## PTPN7 (Tyrosine-protein phosphatase non-receptor type 7) in Homo sapiens

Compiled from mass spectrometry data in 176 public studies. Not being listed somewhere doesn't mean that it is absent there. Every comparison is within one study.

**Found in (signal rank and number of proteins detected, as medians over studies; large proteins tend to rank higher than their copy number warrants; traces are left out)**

  HEL cells: #870 of 5500 (1 study)
  OPM-2 cells: #1100 of 8100 (1 study)
  LP-1 cells: #1200 of 8100 (1 study)
  memory T cells: #1100 of 5500 (1 study)
  thymus: #850 of 3100 (1 study)
  KG-1a cells: #1200 of 6000 (1 study)
  CD4+ T cells: #1400 of 7700 (3 studies, 960 to 3300)
  OCI-AML2 cells: #1300 of 6100 (1 study)
  HL-60 cells: #1200 of 5400 (5 studies, 1000 to 1700)
  OCI-AML3 cells: #1200 of 5100 (2 studies, 1200 to 1300)
  MOLM-13 cells: #1200 of 4800 (4 studies, 580 to 1600)
  blood: #1000 of 3400 (1 study)
  naive T cells: #1300 of 5400 (1 study)
  THP-1 macrophages: #1300 of 5200 (8 studies, middle half 1000 to 1800)
  MEG-01 cells: #1500 of 7300 (2 studies, 1100 to 1900)
  T cells: #1100 of 4000 (5 studies, 640 to 2600)
  CD8+ CAR-T cells: #1500 of 6400 (1 study)
  THP-1 cells (Homo sapiens with Semliki Forest virus): #1300 of 4900 (1 study)
  THP-1 macrophages (Homo sapiens with Vaccinia virus): #1600 of 7200 (1 study)
  MOLT-16 cells: #1100 of 3400 (1 study)
  chronic lymphocytic leukemia cells: #1200 of 3800 (3 studies, 1100 to 2000)
  AML cells: #1500 of 5800 (4 studies, 1000 to 3100)
  CD34+ hematopoietic stem/progenitor cells: #1700 of 7000 (1 study)
  CD8+ T cells: #1000 of 2800 (2 studies, 710 to 1400)
  UT-7 cells: #1500 of 5900 (1 study)
  lymphoma cell lines: #1900 of 9100 (1 study)
  THP-1 cells: #1400 of 4400 (17 studies, middle half 1000 to 2000)
  leukemic stem/progenitor cells: #1800 of 7800 (1 study)
  KG-1 cells: #1600 of 6000 (1 study)
  CD8+ T cell clones: #1100 of 2800 (1 study)
  OCI-AML5 cells: #1600 of 5900 (1 study)
  blood neutrophils: #1300 of 3900 (8 studies, middle half 1200 to 1500)
  pelvis bone marrow: #1600 of 5500 (1 study)
  Kasumi-1 cells: #1600 of 5000 (2 studies, 1400 to 1800)
  CD4+CCR6+ T cells: #1600 of 5000 (1 study)
  MV4-11 cells: #1900 of 6700 (5 studies, 1600 to 2100)
  PLB-985 cells: #1800 of 5900 (1 study)
  HSB-2 cells: #1300 of 3300 (1 study)
  RPMI-8226 cells: #1800 of 6200 (2 studies, 1700 to 2000)
  EOL-1 cells: #1800 of 5900 (1 study)
  conventional CD4+ T cells: #1300 of 3000 (1 study)
  THP-1 cells (Homo sapiens with Mycobacterium marinum): #1300 of 3100 (1 study)
  platelets: #1400 of 3500 (5 studies, 1300 to 2100)
  AML blasts: #1900 of 5800 (2 studies, 1100 to 2700)
  ML-2 cells: #1900 of 5800 (1 study)
  KMS-34 cells: #1700 of 4700 (1 study)
  mobilized peripheral blood CD34+ cells: #2300 of 8300 (1 study)
  P12-ICHIKAWA cells: #1500 of 3300 (1 study)
  regulatory T cells: #1400 of 3100 (1 study)
  Mono-Mac-6 cells: #2000 of 6000 (1 study)
  ALL-SIL cells: #1500 of 3300 (1 study)
  induced regulatory T cells: #1500 of 3500 (1 study)
  low-density neutrophils: #1500 of 3200 (1 study)
  hematopoietic stem cells: #1500 of 3500 (1 study)
  MM6 cells: #2000 of 5900 (1 study)
  CD4+ CAR-T cells: #1900 of 5100 (1 study)
  vertebra bone marrow: #1900 of 5400 (1 study)
  HMy2.C1R cells: #2300 of 7700 (1 study)
  PL-21 cells: #2000 of 5700 (1 study)
  U937 cells: #2000 of 5800 (5 studies, 1900 to 3300)
  skin-derived mast cells: #1700 of 4100 (1 study)
  gingival crevicular fluid (Homo sapiens with microbial community): #1300 of 2500 (1 study)
  activated CD4+ T cells: #1600 of 3400 (1 study)
  SIG-M5 cells: #2100 of 5800 (1 study)
  HEL92.1.7 cells: #2100 of 5800 (1 study)
  SET-2 cells: #2200 of 5900 (1 study)
  mature monocyte-derived dendritic cells: #1700 of 3800 (1 study)
  ME-1 cells: #2200 of 5800 (1 study)
  CD3+ T cells: #1600 of 3100 (1 study)
  SKM-1 cells: #2200 of 6000 (1 study)
  MM.1S cells: #2200 of 5900 (7 studies, 590 to 3600)
  CCRF-CEM cells: #1800 of 3600 (1 study)
  tonsil: #2100 of 5000 (1 study)
  umbilical cord blood: #1400 of 2200 (1 study)
  blood platelets: #1500 of 2600 (2 studies, 1300 to 1800)
  U1 cells (Homo sapiens with Human immunodeficiency virus 1): #2400 of 6400 (1 study)
  HPB-ALL cells: #1700 of 3200 (1 study)
  NB4 cells: #2400 of 6000 (1 study)
  LOUCY cells: #1900 of 3600 (1 study)
  neutrophils: #1800 of 3200 (3 studies, 1500 to 1800)
  3D bone model: #1800 of 3300 (1 study)
  Jurkat cells: #2500 of 6500 (13 studies, middle half 2000 to 2800)
  MUTZ-3 cells: #2100 of 4200 (1 study)
  bone marrow plasma cells: #2200 of 4900 (2 studies, 2200 to 2300)
  AMO-1 cells: #2300 of 5300 (1 study)
  microglia: #2700 of 7200 (1 study)
  monocyte-derived mature dendritic cells: #2000 of 3900 (1 study)
  peripheral blood leukocytes: #2100 of 4100 (1 study)
  PEER cells: #1900 of 3400 (1 study)
  mature monocyte-derived dendritic cells (Homo sapiens with human herpesvirus 1): #2000 of 3800 (1 study)
  RKO cells: #2600 of 5900 (3 studies, 2600 to 3500)
  iPSC-derived microglia: #2800 of 6500 (1 study)
  monocyte-derived mature dendritic cells (Homo sapiens with Human alphaherpesvirus 1): #2200 of 3900 (1 study)
  CD34+ bone marrow cells: #2200 of 4100 (1 study)
  colon: #2400 of 4800 (1 study)
  JeKo-1 cells: #2600 of 5500 (1 study)
  peripheral blood leukemia cells: #2700 of 5600 (3 studies, 2600 to 3200)
  SD-1 cells: #2700 of 5700 (1 study)
  SUP-T1 cells: #2000 of 3100 (1 study)
  monocyte-derived mature dendritic cells (Homo sapiens with Human alphaherpesvirus 2): #2300 of 3900 (1 study)
  iPSC-derived macrophages: #2700 of 5300 (3 studies, 1800 to 6000)
  peripheral blood mononuclear cells: #3000 of 6100 (4 studies, 1200 to 4100)
  T-ALL cells: #3400 of 7500 (1 study)
  K562 cells: #3300 of 7000 (10 studies, middle half 2700 to 3600)
  KBM-7 cells: #3400 of 7500 (1 study)
  mature monocyte-derived dendritic cells (Homo sapiens with human herpesvirus 2): #2500 of 3800 (1 study)
  TEX cells: #3300 of 6800 (1 study)
  monocyte-derived macrophages: #3100 of 5800 (4 studies, 2400 to 3800)
  peripheral blood AML blasts: #3100 of 5500 (1 study)
  Ramos cells: #3800 of 6700 (2 studies, 3200 to 4400)
  Burkitt lymphoma tumor: #3300 of 4900 (1 study)
  RS4;11 cells: #3700 of 5800 (1 study)
  NALM-6 cells: #4500 of 8100 (1 study)
  pleura: #3700 of 5500 (1 study)
  melanoma: #4700 of 7300 (1 study)
  lung: #5400 of 9800 (2 studies, 5000 to 5900)
  SEM cells: #5300 of 8100 (1 study)
  cultured cancer cells: #5400 of 8300 (1 study)
  colorectal tumor: #6100 of 10000 (1 study)
  head and neck squamous cell carcinoma tumor: #6100 of 9200 (1 study)

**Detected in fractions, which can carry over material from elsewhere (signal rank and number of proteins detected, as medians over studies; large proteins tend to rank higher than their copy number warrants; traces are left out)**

  MDS-L cells, nucleus: #640 of 2400 (1 study)

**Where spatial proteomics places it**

  cytosol: THP-1 cells

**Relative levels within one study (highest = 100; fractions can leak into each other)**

  haematopoietic and lymphoid cancer cell lines 100, stomach cancer cell lines 15, pleura cancer cell lines 14, urinary tract cancer cells 12, down to pancreas cancer cell lines 7
  KG-1a cells 100, OCI-AML2 cells 94, OCI-AML3 cells 91, UT-7 cells 70, down to RS4;11 cells 13
  TALL-104 cells 100, P12-ICHIKAWA cells 70, SUP-B15 cells 67, MOLT-16 cells 64, down to REH cells 14
  Jurkat cells 100, K562 cells 74
  Jurkat cells 100, RKO cells 66, U2OS cells 7, MCF7 cells 6, down to A549 cells 1
  NOMO-1 cells 100, MOLM-16 cells 73, K562 cells 25

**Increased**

  human A1847 ovarian cancer cells | dBET6-resistant vs parental | quantified only in dBET6-resistant (n=4)
  human A1847 ovarian cancer cells | thalidomide-degrader-resistant vs parental | quantified only in Thal-resistant (n=4)
  CD34-positive hematopoietic stem cells from mobilized peripheral blood of healthy donors, expanded in vitro | 14 days on 2D polystyrene vs day 0 | 2.1x (n=4)
  CD34-positive hematopoietic stem cells from mobilized peripheral blood of healthy donors, expanded in vitro | 14 days on 3D PDMS scaffolds vs day 0 | 1.9x (n=4)
  human Jurkat T cells | activation for 18 h vs unstimulated | 2x (n=3)
  human K562 cells with SNORD98 gene inactivated | PMA vs untreated, in SNORD98-inactivated cells | 2x (n=4)
  human K562 cells with SNORD91A gene inactivated | PMA vs untreated, in SNORD91A-inactivated cells | 1.9x (n=4)
  human K562 chronic myeloid leukemia cells and their imatinib-resistant derivative ImR | imatinib-resistant ImR vs parental K562, both drug-free | 1.9x (n=4)
  in vitro polarized macrophages derived from blood monocytes of healthy donors | M1 polarization (LPS + IFN-gamma) vs M2 polarization (IL-4 + IL-13) | 2x (n=3)
  monocyte-derived myeloid cells from healthy human blood donors | CAF-induced MDSC vs immature dendritic cells | 2.2x (n=3)
  human thymus tissue | type B3 thymoma vs type A thymoma | quantified only in thymoma B3 (n=5)
  human U937 promonocytic cells | prostratin vs untreated | 1.4x (n=3)

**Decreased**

  primary B cells isolated from human peripheral blood and cultured | EBV infection (2 days) vs uninfected | 1.4x (n=3)
  primary B cells isolated from human peripheral blood and cultured | EBV infection (4 days) vs uninfected | 1.7x (n=3)
  primary B cells isolated from human peripheral blood and cultured | EBV infection (7 days) vs uninfected | 1.9x (n=3)
  primary B cells isolated from human peripheral blood and cultured | EBV infection (14 days) vs uninfected | 1.8x (n=3)
  primary B cells isolated from human peripheral blood and cultured | EBV infection (28 days) vs uninfected | 1.8x (n=3)
  surgically resected breast tissue from patients with triple-negative breast cancer | triple-negative breast tumor vs matched adjacent non-tumor tissue | 2.4x (n=9)
  primary chronic lymphocytic leukemia B cells from peripheral blood of patients, cultured ex vivo | 96 h after BCR stimulation vs before stimulation | 1.5x (n=6)
  NP-40-soluble proteins of human K562 cells | heat shock (1 h recovery) vs mock shock | 1.3x (n=3)
  culture supernatant of human THP-1 cells | TNF plus cycloheximide (24 h) vs before treatment | 2.1x (n=4)
  PMA-differentiated human THP-1 macrophages vs human THP-1 cells | PMA-differentiated M0 macrophages vs undifferentiated THP-1 monocytes | 1.6x (n=3)

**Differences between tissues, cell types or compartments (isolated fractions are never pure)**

  Homo sapiens CD4+ T cells | nucleus vs cytosol, resting cells | 5x lower (n=3)
  Homo sapiens CD4+ T cells | membrane/organelle fraction vs cytosol, resting cells | 3.4x lower (n=3)

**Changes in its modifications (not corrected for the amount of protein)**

  S110 phosphorylation (P35236): FACS-sorted erythroid cells from in vitro differentiation of human CD34+ hematopoietic stem and progenitor cells | orthochromatic stage vs polychromatophilic stage | 2.9x higher (n=4)
  S110 phosphorylation (P35236): CMAS knockout THP-1 macrophages stimulated with LPS | lipid-tethered Siglec-9 glycopolypeptide vs vehicle, both with LPS for 5 min | 1.9x higher (n=3)
  S143 phosphorylation (P35236): human BL-2 Burkitt lymphoma cells | 30 min anti-IgM stimulation vs unstimulated, both with DMSO solvent | 2.2x higher (n=2)
  S143 phosphorylation (P35236): washed blood platelets from healthy adult volunteers | CRP-XL (10 µg/ml, 5 min) vs resting | 2.2x higher (n=5)
  S143 phosphorylation (P35236): human Jurkat T cells | activation for 15 min vs unstimulated | 2.8x higher (n=3)
  S143 phosphorylation (P35236): human Jurkat T cells | activation for 6 h vs unstimulated | 3.2x higher (n=3)
  S143 phosphorylation (P35236): human skin-derived mast cells cultured from skin | SCF (8 min) vs untreated | 2.8x higher (n=3)
  S143 phosphorylation (P35236): CMAS knockout THP-1 macrophages stimulated with LPS | lipid-tethered Siglec-9 glycopolypeptide vs vehicle, both with LPS for 5 min | 4x higher (n=3)
  S44 phosphorylation (P35236): washed blood platelets from healthy adult volunteers | CRP-XL (10 µg/ml, 5 min) vs resting | 1.3x lower (n=5)
  S44 phosphorylation (P35236): human primary CD8+ T cells | prostaglandin E2 vs untreated | 3x lower (n=5)
  T66 phosphorylation (P35236): human BL-2 Burkitt lymphoma cells | 30 min anti-IgM stimulation vs unstimulated, both with DMSO solvent | 2.5x higher (n=2)
  T66 phosphorylation (P35236): human Jurkat T cells | activation for 15 min vs unstimulated | 2.8x higher (n=3)
  T66 phosphorylation (P35236): human Jurkat T cells | activation for 6 h vs unstimulated | 2.4x higher (n=3)
  T66 phosphorylation (P35236): human Jurkat T cells | activation for 18 h vs unstimulated | 1.9x higher (n=3)
  T66 phosphorylation (P35236): human MM.1S multiple myeloma cells | z-VAD-FMK added to carfilzomib vs carfilzomib alone | 2.5x lower (n=3)
  T66 phosphorylation (P35236): human skin-derived mast cells cultured from skin | SCF (8 min) vs untreated | quantified only in SCF 8 min (n=3)
  T66 phosphorylation (P35236): human skin-derived mast cells cultured from foreskin tissue | SCF (8 min) vs untreated | quantified only in SCF 8 min (n=3)
  T66 phosphorylation (P35236): CMAS knockout THP-1 macrophages stimulated with LPS | lipid-tethered Siglec-9 glycopolypeptide vs vehicle, both with LPS for 5 min | 1.8x higher (n=3)